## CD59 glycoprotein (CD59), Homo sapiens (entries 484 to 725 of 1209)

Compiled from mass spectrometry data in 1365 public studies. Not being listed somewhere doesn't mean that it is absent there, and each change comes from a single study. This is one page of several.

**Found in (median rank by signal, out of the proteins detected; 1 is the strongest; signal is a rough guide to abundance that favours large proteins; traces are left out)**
* T cells	no. 1300 of 3700 (3 studies, 930 to 1600)
* adipocytes	no. 1400 of 3700 (2 studies, 1200 to 1600)
* NCI-H2030 cells	no. 1700 of 5600 (2 studies, 1300 to 2100)
* MCF7 cells	no. 1500 of 4600 (27 studies, middle half 960 to 2400)
* cultured cancer cells	no. 2000 of 8300 (1 study)
* DAOY cells	no. 1700 of 5900 (2 studies, 1400 to 2000)
* CD4+CCR6+ T cells	no. 1600 of 5000 (1 study)
* tumor interstitial fluid	no. 1100 of 2200 (1 study)
* bone marrow stromal stem cells	no. 1400 of 3700 (1 study)
* MCF7 and T47D cells	no. 1900 of 7400 (1 study)
* A549 cells (Homo sapiens with Human adenovirus C serotype 5)	no. 1700 of 5600 (1 study)
* SiHa cells (Homo sapiens with Human papillomavirus type 16)	no. 1400 of 3900 (1 study)
* lung airway cells	no. 880 of 1500 (1 study)
* BT40 cells	no. 1600 of 4600 (1 study)
* VL-17A cells	no. 1800 of 6100 (1 study)
* skeletal muscle fibers	no. 1100 of 2300 (4 studies, 510 to 1200)
* left ventricle myocardium	no. 1200 of 2700 (2 studies, 830 to 1600)
* KM12 cells	no. 1700 of 5500 (2 studies, 1200 to 2200)
* podocytes	no. 1200 of 2700 (2 studies, 1100 to 1200)
* K562 cells	no. 1800 of 6200 (16 studies, middle half 1200 to 2900)
* intestinal organoid monolayers (Homo sapiens with microbial community)	no. 1800 of 6300 (1 study)
* DLD-1 cells	no. 1500 of 4200 (8 studies, middle half 1200 to 2100)
* mammary xenograft tumor (Homo sapiens with Mus musculus)	no. 2100 of 8100 (1 study)
* LS174T cells	no. 1600 of 4700 (2 studies, 1500 to 1700)
* retinal pigment epithelium	no. 2000 of 7100 (1 study)
* P12-ICHIKAWA cells	no. 1400 of 3300 (1 study)
* UM-UC-3 cells	no. 1500 of 4100 (2 studies, 1300 to 1700)
* SK-BR-3 cells	no. 1600 of 4500 (2 studies, 1400 to 1700)
* AML cells	no. 1700 of 5400 (2 studies, 1400 to 2100)
* LS180 cells	no. 2500 of 11000 (1 study)
* A549 cells (Homo sapiens with Influenza A virus)	no. 2200 of 8600 (3 studies, 1400 to 2900)
* SUM159PT cells	no. 1900 of 6000 (4 studies, 450 to 3400)
* MelJuSo cells	no. 1700 of 5000 (2 studies, 1000 to 2400)
* medulloblastoma	no. 2100 of 7700 (2 studies, 2000 to 2200)
* neural stem cell spheroids	no. 1200 of 2600 (1 study)
* HaCaT cells	no. 1200 of 2500 (9 studies, middle half 620 to 1500)
* carotid artery	no. 1100 of 2200 (1 study)
* JHOC-5 cells	no. 2000 of 6900 (2 studies, 930 to 3100)
* metastatic tumor	no. 1100 of 2100 (1 study)
* KM12C cells	no. 2000 of 6800 (1 study)
* medulloblastoma tumor	no. 2200 of 8300 (1 study)
* PLB-985 cells	no. 1900 of 5900 (1 study)
* nasal secretions	no. 920 of 1400 (1 study)
* MEG-01 cells	no. 2200 of 7300 (2 studies, 200 to 4100)
* A549 cells (Homo sapiens with Severe acute respiratory syndrome coronavirus 2)	no. 1600 of 4100 (4 studies, 530 to 1900)
* KYSE-270 cells	no. 2300 of 8300 (1 study)
* colon	no. 1300 of 2700 (7 studies, 550 to 2900)
* epithelium overlying fibroblastic foci	no. 1300 of 2500 (1 study)
* HL-60 cells	no. 1900 of 5500 (2 studies, 1800 to 2000)
* Ishikawa cells	no. 1900 of 5400 (2 studies, 1600 to 2200)
* Huh7 xenograft tumor (Homo sapiens with Mus musculus)	no. 1700 of 4400 (1 study)
* QBI-293 cells	no. 2100 of 7000 (1 study)
* DU145 cells	no. 2000 of 6200 (2 studies, 1800 to 2300)
* nasal mucosa	no. 1600 of 4000 (1 study)
* MUTZ-3 cells	no. 1700 of 4200 (1 study)
* HEK293 cells	no. 2100 of 6100 (35 studies, middle half 1300 to 2400)
* naive T cells	no. 1900 of 5400 (1 study)
* iPSC-derived cardiac cells	no. 2200 of 6800 (1 study)
* olfactory neuroepithelial cells	no. 1400 of 2900 (1 study)
* Jurkat cells	no. 2200 of 6500 (11 studies, middle half 1600 to 3000)
* prefrontal cortex	no. 2500 of 8500 (1 study)
* pancreas	no. 1600 of 3600 (4 studies, 1400 to 1900)
* iPSC-derived midbrain progenitor cells	no. 2200 of 6700 (1 study)
* H460 cells	no. 1900 of 4800 (2 studies, 1000 to 2700)
* liver spheroids	no. 1700 of 3700 (2 studies, 950 to 2400)
* bone marrow mesenchymal stem cells	no. 2000 of 5500 (2 studies, 960 to 3100)
* Huh7 cells	no. 2300 of 7200 (11 studies, middle half 1200 to 3400)
* cerebral organoids	no. 2100 of 5700 (6 studies, 900 to 4400)
* peripheral blood leukocytes	no. 1800 of 4100 (1 study)
* UPMM2 cells	no. 1500 of 3000 (1 study)
* pancreatic neuroendocrine neoplasm	no. 2300 of 7000 (1 study)
* SH-SY5Y cells	no. 2400 of 7100 (11 studies, middle half 1200 to 3700)
* HFFF-TERT fibroblasts (Homo sapiens with Vaccinia virus)	no. 2300 of 6900 (2 studies, 1800 to 2900)
* pluripotent stem cell-derived neurons	no. 1800 of 4100 (1 study)
* diffuse intrinsic pontine glioma cells	no. 1700 of 3800 (1 study)
* premotor cortex	no. 1700 of 3700 (1 study)
* Caco-2 cells (Homo sapiens with Severe acute respiratory syndrome coronavirus 2)	no. 2000 of 5100 (4 studies, 1400 to 2300)
* SUIT-2.028 cells	no. 1200 of 1700 (1 study)
* RERF-LC-KJ cells	no. 1600 of 3300 (1 study)
* cortical organoids	no. 2100 of 5500 (2 studies, 2000 to 2200)
* T47D cells	no. 1800 of 3800 (3 studies, 880 to 3500)
* platelets	no. 1700 of 3500 (2 studies, 1700 to 1800)
* tumor-associated macrophages	no. 2000 of 4700 (2 studies, 1500 to 2400)
* NCI-H1568 cells	no. 2400 of 7200 (1 study)
* CD4+ CAR-T cells	no. 2100 of 5100 (1 study)
* ABC-1 cells	no. 1700 of 3300 (1 study)
* iPSC-derived neuronal cells	no. 2500 of 7600 (1 study)
* HCT116 cells	no. 2200 of 5800 (23 studies, middle half 1500 to 3100)
* A549-ACE2 cells	no. 2200 of 5700 (3 studies, 480 to 3500)
* 293T cells	no. 2200 of 5400 (2 studies, 1100 to 3200)
* pancreatic cancer cells	no. 2500 of 7000 (2 studies, 110 to 4800)
* CCRF-CEM cells	no. 1800 of 3600 (1 study)
* SW620 cells	no. 2400 of 6700 (4 studies, 1400 to 3500)
* A549-ACE2 cells (Homo sapiens with Severe acute respiratory syndrome coronavirus 2)	no. 2200 of 5700 (3 studies, 400 to 3600)
* metastatic pancreatic ductal adenocarcinoma tumor	no. 2500 of 7000 (1 study)
* KURAMOCHI cells	no. 2100 of 5100 (1 study)
* lentoid bodies	no. 2800 of 8700 (1 study)
* NBL-S cells	no. 1900 of 3900 (1 study)
* MIA PaCa-2 cells	no. 2200 of 5200 (10 studies, middle half 1500 to 2600)
* SNU-423 cells	no. 2400 of 6600 (1 study)
* iPSC-derived neurons	no. 2600 of 7400 (4 studies, 1200 to 3100)
* UPMM3 cells	no. 1700 of 3200 (1 study)
* HSB-2 cells	no. 1700 of 3300 (1 study)
* MEL202 R625G-DEG cells	no. 2700 of 7900 (1 study)
* myospheres	no. 1500 of 2500 (1 study)
* Huh7 cells (Homo sapiens with Severe acute respiratory syndrome coronavirus 2)	no. 2300 of 5900 (2 studies, 1200 to 3400)
* SK-N-BE(2) cells	no. 2500 of 6600 (2 studies, 1700 to 3300)
* leukemic stem/progenitor cells	no. 2700 of 7800 (1 study)
* C-28/I2 cells	no. 1900 of 3800 (1 study)
* KG-1a cells	no. 2400 of 6000 (1 study)
* induced pluripotent stem cells	no. 2700 of 7800 (13 studies, middle half 1900 to 3100)
* neural stem cells	no. 2800 of 8400 (2 studies, 2600 to 3100)
* TT cells	no. 2800 of 8100 (1 study)
* Patu-T cells	no. 1600 of 2800 (1 study)
* induced regulatory T cells	no. 1800 of 3500 (1 study)
* MO3.13 cells	no. 1800 of 3200 (1 study)
* CD34+ bone marrow cells	no. 2000 of 4100 (1 study)
* WM-266-4 cells	no. 1600 of 2500 (1 study)
* Purkinje cells	no. 1800 of 3400 (1 study)
* fibroblasts (Homo sapiens with human cytomegalovirus)	no. 2600 of 6600 (1 study)
* HFFF-TERT fibroblasts	no. 2600 of 6900 (2 studies, 2100 to 3100)
* HAP1 cells	no. 2700 of 7100 (8 studies, middle half 1800 to 3200)
* H9 embryonic stem cells	no. 2200 of 4600 (1 study)
* jejunal enteroids	no. 2600 of 6700 (1 study)
* iPSC-derived retinal pigment epithelium	no. 2800 of 7600 (1 study)
* iPSC-derived microglia	no. 2600 of 6500 (3 studies, 480 to 2700)
* A549 cells (Homo sapiens with Influenza B virus)	no. 2400 of 5300 (1 study)
* Kasumi-1 cells	no. 2300 of 5200 (2 studies, 930 to 3800)
* NLF cells	no. 1900 of 3600 (1 study)
* BeWo b30 cells	no. 2100 of 4000 (1 study)
* HMC3 cells	no. 3000 of 8100 (2 studies, 270 to 5700)
* HEK293A cells	no. 2200 of 4400 (1 study)
* KM12SM cells	no. 2700 of 6700 (1 study)
* thymus	no. 1800 of 3100 (1 study)
* embryoid bodies	no. 2300 of 4700 (1 study)
* ES-2 cells	no. 2300 of 4800 (1 study)
* regulatory T cells	no. 1900 of 3100 (1 study)
* bladder cancer cell lines	no. 2400 of 4900 (1 study)
* HEK293T cells	no. 2600 of 5800 (21 studies, middle half 1600 to 3400)
* LM2 cells	no. 3000 of 7400 (1 study)
* lymphoblastoid cells	no. 1800 of 2700 (1 study)
* BE(2)-C cells	no. 3000 of 7400 (1 study)
* UT-7 cells	no. 2700 of 5900 (1 study)
* acute myeloid leukemia cells	no. 2300 of 4300 (1 study)
* embryonic stem cells	no. 3000 of 7200 (3 studies, 2500 to 5200)
* Hep3B2.1-7 cells	no. 2900 of 6600 (1 study)
* colorectal adenoma	no. 2800 of 6300 (2 studies, 2100 to 3500)
* HEK293 Flp-In cells	no. 3300 of 8400 (1 study)
* lymphoma cell lines	no. 3400 of 9100 (1 study)
* 1BR3-hTERT cells	no. 3100 of 7400 (1 study)
* RKO cells	no. 2800 of 5900 (7 studies, 1100 to 4100)
* tumor	no. 2900 of 6200 (1 study)
* SUP-T1 cells	no. 2000 of 3100 (1 study)
* cancer cell lines	no. 3000 of 6600 (1 study)
* pleura	no. 2700 of 5500 (1 study)
* frontal lobe	no. 2000 of 3000 (1 study)
* peripheral blood AML blasts	no. 2700 of 5500 (1 study)
* brainstem organoids	no. 2000 of 3000 (1 study)
* MOLT-4 cells	no. 2900 of 6100 (1 study)
* ovarian clear cell carcinoma cells	no. 2900 of 6100 (1 study)
* peripheral blood leukemia cells	no. 2800 of 5600 (3 studies, 2500 to 3000)
* kidney tubulointerstitium	no. 3100 of 6800 (1 study)
* T-ALL cells	no. 2600 of 4800 (2 studies, 1100 to 4100)
* hepatocyte spheroids	no. 2300 of 3700 (1 study)
* 22Rv1 cells	no. 2700 of 5100 (3 studies, 450 to 4900)
* SK-N-BE(2)-C cells	no. 2600 of 4700 (1 study)
* UPMD2 cells	no. 2200 of 3200 (1 study)
* 293T cells (Homo sapiens with Severe acute respiratory syndrome coronavirus 2)	no. 3400 of 7600 (1 study)
* KM12L4a cells	no. 2900 of 5600 (1 study)
* HFFF-TERT fibroblasts (Homo sapiens with Human betaherpesvirus 5)	no. 3300 of 7000 (2 studies, 3200 to 3400)
* SW480 and SW620 cells	no. 2400 of 3700 (1 study)
* A431/CCKBR cells	no. 2400 of 3500 (1 study)
* iPSC-derived neural cells	no. 3600 of 8300 (1 study)
* HFFF2 cells (Homo sapiens with Human betaherpesvirus 5)	no. 3300 of 6800 (1 study)
* NCI-H929 cells	no. 3700 of 8500 (1 study)
* fibroblasts (Homo sapiens with Murine respirovirus)	no. 3500 of 7300 (1 study)
* CHME3 cells	no. 2500 of 3800 (1 study)
* THP-1 macrophages	no. 3100 of 5500 (5 studies, 780 to 4700)
* HEL cells	no. 3100 of 5500 (1 study)
* OVSAHO cells	no. 3000 of 5000 (1 study)
* Flp-In 293 cells	no. 3700 of 7700 (1 study)
* HCC1937 cells	no. 2700 of 4100 (1 study)
* Huh7 cells (Homo sapiens with SARS coronavirus)	no. 3400 of 6500 (1 study)
* RC-K8 cells	no. 3800 of 7800 (1 study)
* fibroblasts (Homo sapiens with Human betaherpesvirus 5)	no. 3600 of 6900 (1 study)
* PSN1 cells	no. 4200 of 8900 (1 study)
* HFF cells infected with parasites (Toxoplasma gondii with Homo sapiens)	no. 2800 of 4000 (1 study)
* EOL-1 cells	no. 3400 of 5900 (1 study)
* iPS cells	no. 3800 of 7100 (2 studies, 2800 to 4900)
* HFFF-TERT fibroblasts (Homo sapiens with human cytomegalovirus)	no. 3500 of 5800 (1 study)
* giant cell tumor of bone cells	no. 3900 of 7000 (1 study)
* choroid plexus organoids	no. 3700 of 6300 (1 study)
* LNCaP AI cells	no. 3800 of 6700 (1 study)
* hepatocytes	no. 3400 of 5100 (1 study)
* JJN-3 cells	no. 4300 of 8400 (1 study)
* osteosarcoma cells	no. 4000 of 7100 (1 study)
* NCI-H660 cells	no. 4600 of 9500 (1 study)
* K029A cells	no. 3900 of 6600 (1 study)
* SK-N-BE(2) cells (Homo sapiens with Human alphaherpesvirus 3)	no. 3600 of 5600 (1 study)
* jejunal mucosa	no. 3800 of 6400 (1 study)
* OV81.2 cells	no. 4100 of 7200 (1 study)
* NT2-D1 cells	no. 3400 of 5000 (1 study)
* Burkitt lymphoma tumor	no. 3300 of 4900 (1 study)
* BT-549 cells	no. 4000 of 7000 (3 studies, 640 to 5100)
* SET-2 cells	no. 3700 of 5900 (1 study)
* TIG-3 cells	no. 4100 of 6700 (1 study)
* U937 cells	no. 4100 of 6800 (2 studies, 3700 to 4600)
* GP2d cells	no. 4000 of 6200 (1 study)
* HMy2.C1R cells	no. 4400 of 7700 (1 study)
* KBM-7 cells	no. 4400 of 7500 (1 study)
* OCI-AML5 cells	no. 3900 of 5900 (1 study)
* renal proximal tubular epithelial cells (Homo sapiens with BK polyomavirus)	no. 4500 of 7500 (1 study)
* LNCaP cells	no. 4200 of 6600 (3 studies, 2700 to 5600)
* renal proximal tubular epithelial cells	no. 4500 of 7500 (1 study)
* T-REx-293 cells	no. 5000 of 8900 (1 study)
* trophectoderm-like cells	no. 5000 of 8600 (1 study)
* SW1463 cells	no. 5000 of 8600 (1 study)
* CD8+ CAR-T cells	no. 4300 of 6400 (1 study)
* COR-L24 cells	no. 5100 of 8500 (1 study)
* urothelial cells (Homo sapiens with BK polyomavirus)	no. 4800 of 7500 (1 study)
* SNU-C5 cells (Homo sapiens with Escherichia coli)	no. 5400 of 9100 (1 study)
* SNU-C5 cells	no. 5000 of 8000 (1 study)
* urothelial cells	no. 5000 of 7500 (1 study)
* THP-1 macrophages (Homo sapiens with Vaccinia virus)	no. 4900 of 7200 (1 study)
* OCI-Ly1 cells	no. 5300 of 7900 (1 study)

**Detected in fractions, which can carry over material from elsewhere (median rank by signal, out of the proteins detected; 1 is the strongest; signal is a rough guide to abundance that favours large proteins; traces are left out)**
* N/TERT keratinocytes, cell surface	no. 3 of 2800 (1 study)
* ARPE-19 cells, early endosomes	no. 4 of 2600 (1 study)
* umbilical vein endothelial cells, mitochondria (Homo sapiens with Acinetobacter baumannii)	no. 4 of 2600 (1 study)
* ARPE-19 cells, late endosomes	no. 4 of 2400 (1 study)
* CD138+ myeloma plasma cells, cell surface	no. 2 of 510 (1 study)
* umbilical vein endothelial cells, mitochondria	no. 5 of 2900 (1 study)
* K562 cells, SMA-resistant membranes	no. 4 of 710 (1 study)
* H1299 cells, extracellular vesicles	no. 6 of 640 (1 study)
* ARPE-19 cells, extracellular vesicles	no. 12 of 1700 (1 study)
* myeloma plasma cells, cell surface	no. 18 of 2000 (1 study)
* MCF10A cells, extracellular vesicles	no. 15 of 1000 (3 studies, 11 to 69)
* glioma cells, extracellular vesicles	no. 17 of 980 (1 study)
* MM.1S cells, cell surface	no. 38 of 2900 (1 study)
* vascular smooth muscle cells, extracellular vesicles	no. 44 of 3900 (1 study)
* brain microvascular endothelial cells, extracellular vesicles (Homo sapiens with Escherichia coli)	no. 26 of 1200 (1 study)
* dermal fibroblasts, extracellular matrix	no. 29 of 1400 (1 study)
* fibroblasts, mitochondria-enriched membranes	no. 44 of 3100 (1 study)